# Methanococcus maripaludis Conserved hypothetical archaeal protein (MMP0591) [Q6LZN3]

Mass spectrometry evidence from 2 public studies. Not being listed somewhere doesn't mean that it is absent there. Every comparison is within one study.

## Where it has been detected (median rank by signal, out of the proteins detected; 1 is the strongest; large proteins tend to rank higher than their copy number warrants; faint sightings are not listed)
cultured cells | no. 640 of 1200 (2 studies, 470 to 820)
cultured cells (Methanococcus maripaludis with Desulfovibrio vulgaris) | no. 1100 of 3000 (1 study)

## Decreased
syntrophic coculture of Methanococcus maripaludis and Desulfovibrio vulgaris | HR2 coculture sample 300 vs ancestral coculture | 11-fold (n=5)
syntrophic coculture of Methanococcus maripaludis and Desulfovibrio vulgaris | HR2 coculture sample 1000 vs ancestral coculture | 6.4-fold (n=5)